# TUBG1 (Tubulin gamma-1 chain) in Homo sapiens (entries 1 to 258 of 516)

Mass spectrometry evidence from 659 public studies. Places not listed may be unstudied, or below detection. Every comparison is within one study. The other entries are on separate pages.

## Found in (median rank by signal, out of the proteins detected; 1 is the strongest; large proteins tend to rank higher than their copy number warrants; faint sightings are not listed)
3D bone model	#300 of 3300 (1 study)
Merkel cell carcinoma xenograft tumor (Homo sapiens with Mus musculus)	#680 of 11000 (1 study)
D283 Med cells	#650 of 9600 (1 study)
QBI-293 cells	#600 of 7000 (1 study)
cultured adipocytes	#680 of 6000 (1 study)
lymphoma cell lines	#870 of 9100 (1 study)
CHP-212 cells	#430 of 1900 (1 study)
Flp-In T-REx 293 cells	#940 of 8300 (1 study)
DU145 cells	#850 of 6200 (2 studies, 680 to 1000)
MelJuSo cells	#890 of 6700 (1 study)
medulloblastoma tumor	#1000 of 8300 (1 study)
LGG275 astrocytoma cells	#830 of 5300 (1 study)
bladder cancer cell lines	#810 of 4900 (1 study)
KM12 cells	#960 of 6700 (1 study)
Jurkat cells	#940 of 6200 (11 studies, middle half 800 to 1200)
brain endothelial cells	#1200 of 8500 (1 study)
VL-17A cells	#1000 of 6100 (1 study)
differentiated neural progenitor cells	#990 of 5900 (1 study)
U-87 MG cells	#1100 of 7900 (2 studies, 1000 to 1300)
HEK293 cells	#1100 of 7100 (23 studies, middle half 860 to 1500)
MFM223 and MDA-MB-231 cells	#1100 of 6900 (1 study)
22Rv1 cells	#870 of 4200 (6 studies, 340 to 1400)
kidney endothelial cells	#1200 of 8500 (1 study)
LPS141 cells	#1100 of 6600 (1 study)
OCI-AML2 cells	#910 of 4400 (1 study)
medulloblastoma	#1200 of 7700 (2 studies, 970 to 1500)
aortic endothelial cells	#1300 of 8600 (1 study)
lung endothelial cells	#1300 of 8500 (1 study)
cervical squamous cell carcinoma cells	#1100 of 6300 (1 study)
OCI-AML3 cells	#930 of 4300 (1 study)
LS180 cells	#1500 of 11000 (1 study)
OECM-1 cells	#1200 of 6700 (1 study)
KM12C cells	#1200 of 6800 (1 study)
RKO cells	#1100 of 5900 (5 studies, 640 to 2400)
hESC-derived organoids	#1200 of 7200 (1 study)
prostate cancer cells	#1300 of 8400 (2 studies, 1100 to 1600)
NCI-H660 cells	#1400 of 9500 (1 study)
intestine	#760 of 2600 (1 study)
blood	#870 of 3400 (1 study)
1321N1 cells	#1600 of 11000 (1 study)
KM12SM cells	#1200 of 6700 (1 study)
NCI-H23 cells	#1200 of 6100 (2 studies, 910 to 1500)
cardiac endothelial cells	#1400 of 8400 (1 study)
perirhinal cortex	#1100 of 4900 (1 study)
liver endothelial cells	#1500 of 8400 (1 study)
endothelial colony forming cells	#1500 of 8300 (1 study)
colon organoids	#1400 of 7500 (1 study)
A549 cells (Homo sapiens with Human adenovirus C serotype 5)	#1200 of 5600 (1 study)
oocytes	#730 of 1900 (1 study)
blood outgrowth endothelial cells	#1500 of 8300 (1 study)
H1299 cells	#1400 of 7300 (3 studies, 1100 to 1500)
patient-derived tumoroids	#1400 of 6600 (1 study)
HEK293T cells	#1400 of 6400 (23 studies, middle half 1100 to 1800)
SW480 cells	#1500 of 7400 (4 studies, 1100 to 2700)
A375R cells	#1300 of 5600 (1 study)
GAMG cells	#1500 of 7000 (2 studies, 1100 to 1800)
tumor pericytes	#1300 of 5600 (1 study)
RT-112 cells	#900 of 2600 (1 study)
SW620 cells	#1500 of 6800 (3 studies, 1300 to 2600)
CHLA-266 cells	#940 of 2700 (1 study)
HPNE cells	#1300 of 4900 (1 study)
SW1463 cells	#1700 of 8600 (1 study)
CD4+ CAR-T cells	#1300 of 5100 (1 study)
ACH-3P cells	#920 of 2600 (1 study)
PC-3 cells	#1500 of 6900 (7 studies, 720 to 2400)
MM.1S cells	#1400 of 6100 (4 studies, 1000 to 2800)
HT-29 cells	#1700 of 8300 (4 studies, 1200 to 2600)
DLD-1 cells	#1800 of 8900 (3 studies, 1700 to 2500)
bile duct	#1300 of 4600 (1 study)
LUHMES cells	#1300 of 4700 (2 studies, 1100 to 1500)
Flp-In 293 cells	#1600 of 7700 (1 study)
1BR3-hTERT cells	#1600 of 7400 (1 study)
NCI-H2030 cells	#1500 of 6200 (1 study)
A2780 cells	#1600 of 7300 (3 studies, 1400 to 1800)
GSC456 glioblastoma stem cells	#1600 of 7000 (1 study)
LNCaP cells	#1500 of 6100 (6 studies, 740 to 1900)
HAP1 cells	#1600 of 7100 (7 studies, 930 to 2200)
synovial fibroblasts	#1500 of 6000 (1 study)
AC16 cells	#1600 of 6500 (2 studies)
UM-UC-3 cells	#1300 of 4100 (2 studies, 1100 to 1400)
U2OS cells	#1600 of 6700 (9 studies, middle half 1100 to 2200)
HD-MB03 cells	#1300 of 4300 (2 studies, 1100 to 1500)
stem cell-derived islets	#1300 of 4700 (1 study)
COR-L24 cells	#1800 of 8500 (1 study)
AML cells	#1500 of 5700 (3 studies, 1300 to 1800)
Burkitt lymphoma tumor	#1400 of 4900 (1 study)
iPS cells	#1200 of 3800 (4 studies, 1000 to 1700)
HCT116 cells	#1600 of 6700 (14 studies, middle half 1300 to 2300)
CD34+ hematopoietic stem/progenitor cells	#1700 of 7000 (1 study)
SQ20B cells	#1100 of 3200 (1 study)
lentoid bodies	#1900 of 8700 (1 study)
OPM-2 cells	#1800 of 8100 (1 study)
naive pluripotent stem cells	#1300 of 4300 (1 study)
lung microvascular endothelial cells	#1400 of 4600 (1 study)
Huh1 cells	#1500 of 5900 (2 studies, 1400 to 1700)
induced pluripotent stem cells	#1800 of 7700 (11 studies, middle half 1500 to 2200)
SH-SY5Y cells	#1800 of 8000 (10 studies, middle half 1300 to 2000)
Caco-2 cells (Homo sapiens with Severe acute respiratory syndrome coronavirus 2)	#1500 of 5200 (3 studies, 1200 to 2700)
trophectoderm-like cells	#1900 of 8600 (1 study)
colorectal cancer organoids	#1600 of 6200 (3 studies, 1500 to 3300)
BJ-5ta cells	#1600 of 6400 (1 study)
glioma stem cells	#1700 of 7000 (3 studies, 1600 to 2300)
adrenal gland	#1700 of 6900 (2 studies, 920 to 2500)
placenta barrier model	#1700 of 7000 (1 study)
LN-229 cells	#1100 of 2900 (1 study)
MDA-MB-231 cells	#1600 of 5700 (21 studies, middle half 1300 to 2000)
BxPC-3 cells	#1200 of 3400 (2 studies)
OVCAR-8 cells	#1600 of 6000 (1 study)
mobilized peripheral blood CD34+ cells	#1900 of 8300 (1 study)
OV81.2 cells	#1800 of 7200 (1 study)
A375 cells	#1600 of 6100 (7 studies, 950 to 2000)
SK-MEL-2 cells	#1700 of 6600 (1 study)
SK-OV-3 cells	#1500 of 4900 (1 study)
embryonic stem cells	#1800 of 6900 (3 studies, 1700 to 3300)
SK-MEL-28 cells	#1800 of 7000 (2 studies, 1700 to 1800)
DKFZ-BT40 cells	#1600 of 5600 (1 study)
A-498 cells	#1900 of 7400 (1 study)
sperm	#1700 of 6300 (2 studies)
MV4-11 cells	#1800 of 6700 (3 studies, 1400 to 2000)
pancreatic stellate cells	#1400 of 4200 (1 study)
leukemic stem/progenitor cells	#1900 of 7800 (1 study)
SUM159PT cells	#1700 of 6400 (3 studies, 1000 to 3100)
THP-1 macrophages	#1600 of 5200 (4 studies, 1300 to 1600)
colon goblet cells	#1800 of 6800 (1 study)
iPSC-derived neurons	#1900 of 7500 (4 studies, 1400 to 2400)
IGROV1 cells	#1600 of 5200 (1 study)
JHOC-5 cells	#1800 of 6900 (2 studies, 1500 to 2100)
RPE1 cells	#1500 of 4300 (2 studies, 830 to 2100)
H441 cells	#1900 of 7700 (2 studies, 1500 to 2400)
DKFZ-BT66 cells	#1700 of 5700 (1 study)
vertebra	#1700 of 5700 (1 study)
C-28/I2 cells	#1400 of 3800 (1 study)
K562 cells	#1800 of 6500 (18 studies, middle half 1500 to 2000)
BeWo b30 cells	#1400 of 4000 (1 study)
skin tumor	#1800 of 6500 (1 study)
ovarian clear cell carcinoma cells	#1700 of 6100 (1 study)
HFFF2 cells (Homo sapiens with Human betaherpesvirus 5)	#1800 of 6800 (1 study)
neural progenitor cells	#1900 of 7500 (2 studies, 1900 to 2000)
SCC61 cells	#1300 of 3300 (1 study)
organotypic epidermis	#1800 of 6700 (1 study)
LP-1 cells	#2000 of 8100 (1 study)
A549 cells	#1900 of 7300 (18 studies, middle half 1500 to 2700)
keratinocytes	#1500 of 4400 (2 studies, 1400 to 1600)
HUVEC	#2100 of 8500 (3 studies, 1300 to 2100)
platelets	#1400 of 3500 (4 studies, 730 to 1600)
Hep3B2.1-7 cells	#1900 of 6600 (1 study)
Huh7 cells (Homo sapiens with MERS coronavirus)	#1900 of 6900 (1 study)
HaCaT cells	#2100 of 8400 (3 studies, 1000 to 2900)
glioblastoma stem cells	#1400 of 3400 (1 study)
iPSC-derived microglia	#1600 of 5000 (2 studies, 1600 to 1700)
meibomian gland carcinoma cells	#1400 of 3800 (1 study)
T-ALL cells	#2000 of 7500 (1 study)
SeAx cells	#1400 of 3500 (1 study)
pancreatic islets	#1900 of 6900 (1 study)
Ishikawa cells	#1900 of 6800 (1 study)
skull bone marrow	#1500 of 4300 (1 study)
NCI-H292 cells	#1800 of 6000 (1 study)
SNU-387 cells	#1900 of 6300 (2 studies, 1400 to 2400)
AGS cells	#1700 of 5300 (3 studies, 1300 to 1700)
CD8+ CAR-T cells	#1900 of 6400 (1 study)
iPSC-derived podocytes	#1400 of 3400 (1 study)
iPSC-derived cardiomyocytes	#1900 of 6500 (3 studies, 1200 to 2600)
MIA PaCa-2 cells	#1900 of 6400 (6 studies, 1500 to 2200)
colorectal tumor	#2100 of 8000 (2 studies, 1800 to 2500)
TT cells	#2200 of 8100 (1 study)
HGEK-16 gingival keratinocytes	#1300 of 3100 (1 study)
Patu-T cells	#1300 of 2800 (1 study)
colon cancer cells	#1900 of 6100 (1 study)
THP-1 cells	#1900 of 5900 (8 studies, middle half 1400 to 2200)
HGEK-16 gingival keratinocytes (Homo sapiens with Aggregatibacter actinomycetemcomitans)	#1400 of 3300 (1 study)
SEM cells	#2200 of 8100 (1 study)
HCCLM3 cells	#1800 of 5800 (1 study)
rectal cancer	#1500 of 4000 (1 study)
Kasumi-1 cells	#1600 of 4300 (2 studies, 1100 to 2100)
Capan-2 cells	#1700 of 4900 (1 study)
EGI-1 cells	#1900 of 5800 (1 study)
MOLT-4 cells	#1700 of 5000 (1 study)
hTERT-BJ-5ta fibroblasts	#1200 of 2300 (1 study)
colorectal adenoma	#1800 of 5200 (2 studies, 1600 to 2000)
Ramos cells	#1600 of 4500 (3 studies, 1400 to 1700)
skin fibroblasts	#1900 of 5700 (3 studies, 1200 to 2200)
pelvis	#1800 of 5400 (1 study)
SNU-423 cells	#2000 of 6600 (1 study)
brainstem organoids	#1400 of 3000 (1 study)
HEK293 Flp-In cells	#2300 of 8400 (1 study)
HGEK-16 gingival keratinocytes (Homo sapiens with Aggregatibacter aphrophilus with Aggregatibacter actinomycetemcomitans)	#1400 of 3300 (1 study)
HGEK-16 gingival keratinocytes (Homo sapiens with Aggregatibacter aphrophilus)	#1400 of 3300 (1 study)
HEL cells	#1900 of 5500 (1 study)
pancreatic cancer cells	#2000 of 6300 (3 studies, 1100 to 2700)
JSQ-3 cells	#1400 of 3300 (1 study)
ARPE-19 cells	#2000 of 6600 (2 studies, 1600 to 2400)
cancer cell lines	#2100 of 6900 (2 studies, 610 to 3600)
786-O cells	#1000 of 1600 (1 study)
Panc-1 cells	#2200 of 7200 (4 studies, 1300 to 3500)
mature monocyte-derived dendritic cells (Homo sapiens with human herpesvirus 2)	#1600 of 3800 (1 study)
Huh7 cells	#2200 of 7400 (9 studies, middle half 1800 to 2500)
choroid plexus organoids	#2000 of 6300 (1 study)
NB1 cells	#2300 of 8300 (2 studies, 1900 to 2700)
ES-2 cells	#1800 of 4800 (1 study)
trigeminal ganglion	#1200 of 2300 (1 study)
T24 cells	#2300 of 7700 (2 studies, 2200 to 2300)
HepG2 cells	#2200 of 7200 (15 studies, middle half 1900 to 2400)
umbilical vein endothelial cells	#2000 of 5900 (3 studies, 1300 to 2300)
HCT-15 cells	#2000 of 5900 (2 studies, 1700 to 2300)
intestinal organoid monolayers (Homo sapiens with microbial community)	#2100 of 6300 (1 study)
THP-1 cells (Homo sapiens with Mycobacterium marinum)	#1400 of 3100 (1 study)
coronary artery endothelial cells	#1800 of 4700 (3 studies, 1200 to 2000)
mesenchymal stem cells	#2100 of 6900 (2 studies, 1700 to 2600)
iPSC-derived cardiomyocyte differentiation culture	#1700 of 4400 (1 study)
H460 cells	#2100 of 6500 (1 study)
anterior lens capsule	#1900 of 5500 (1 study)
EA.hy926 cells	#2300 of 7900 (2 studies, 1400 to 3200)
iPSC-derived macrophages	#1900 of 5300 (3 studies, 1500 to 2300)
U1 cells (Homo sapiens with Human immunodeficiency virus 1)	#2100 of 6400 (1 study)
craniopharyngioma	#1900 of 5300 (1 study)
urothelial tumoroids	#1600 of 3800 (1 study)
acute myeloid leukemia cells	#1700 of 4300 (1 study)
LM2 cells	#2300 of 7400 (1 study)
A549 cells (Homo sapiens with Influenza A virus)	#2500 of 8800 (2 studies, 2100 to 2800)
pancreatic duct-like organoids	#1900 of 5200 (2 studies, 1800 to 2000)
KYSE-270 cells	#2400 of 8300 (1 study)
HFF-1 cells	#2100 of 6000 (2 studies, 1600 to 2500)
adipocytes	#1600 of 3700 (2 studies, 1400 to 1900)
BE(2)-C cells	#2000 of 5400 (2 studies, 1900 to 2100)
MCF7 cells	#2100 of 6500 (16 studies, middle half 1300 to 2800)
U937 cells	#2000 of 5400 (4 studies, 1800 to 2300)
OKF6/TERT1 cells	#1700 of 4100 (1 study)
T47D cells	#1900 of 5200 (6 studies, 1000 to 3000)
Huh7 xenograft tumor (Homo sapiens with Mus musculus)	#1800 of 4400 (1 study)
pancreas	#2100 of 6200 (3 studies, 1700 to 2900)
Caco-2 cells	#2100 of 5900 (2 studies, 1500 to 2600)
kidney	#1800 of 4500 (3 studies, 1500 to 3100)
cardiac fibroblasts	#1700 of 3900 (1 study)
bone marrow mesenchymal stem cells	#2000 of 5500 (2 studies, 1500 to 2500)
WM239A cells	#2300 of 7200 (1 study)
vertebra bone marrow	#2000 of 5400 (1 study)
BT-549 cells	#2100 of 5900 (4 studies, 1300 to 2300)
LX-2 cells	#2300 of 7300 (2 studies, 1300 to 3300)
HPAF-II cells	#1900 of 4900 (1 study)
giant cell tumor of bone cells	#2300 of 7000 (1 study)
midbrain organoids	#2200 of 6300 (1 study)
endothelial cells	#1800 of 4300 (1 study)
Ewing sarcoma xenograft tumors (Homo sapiens with Mus musculus)	#2100 of 5600 (1 study)
olfactory neuroepithelial cells	#1500 of 2900 (1 study)
T-REx-293 cells	#2600 of 8900 (1 study)
A549-ACE2 cells	#2200 of 6300 (1 study)
BT-474 cells	#2100 of 5800 (4 studies, 1300 to 3400)
A549-ACE2 cells (Homo sapiens with Severe acute respiratory syndrome coronavirus 2)	#2200 of 6300 (1 study)
MAST109 cells	#2600 of 8700 (1 study)
cortical organoids	#1900 of 4800 (3 studies, 1100 to 2100)
brain organoids (Homo sapiens with Oropouche virus)	#2000 of 5200 (1 study)
HFFF2 cells	#2300 of 6700 (1 study)
MEL202 R625G-DEG cells	#2500 of 7900 (1 study)
urinary bladder	#1900 of 4600 (1 study)
Mast97 cells	#2600 of 8700 (1 study)
LS174T cells	#2200 of 6000 (1 study)
HMy2.C1R cells	#2500 of 7700 (1 study)
bone marrow mesenchymal stromal cells	#2000 of 4800 (2 studies, 1700 to 2300)